# Staphylococcus aureus SAOUHSC_00565 (YwdI family protein)

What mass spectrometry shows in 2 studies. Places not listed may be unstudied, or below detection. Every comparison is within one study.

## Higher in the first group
- monensin-resistant mutant 3 vs susceptible parent strain — Staphylococcus aureus USA300 JE2 strains grown in Mueller-Hinton broth — 1.4-fold (n=2)
- monensin-resistant mutant 4 vs susceptible parent strain — Staphylococcus aureus USA300 JE2 strains grown in Mueller-Hinton broth — 1.5-fold (n=2)

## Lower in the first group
- A549 cell infection environment vs TSB medium — ciprofloxacin-sensitive Staphylococcus aureus (strain NCTC 8325 background) — 2.1-fold (n=3)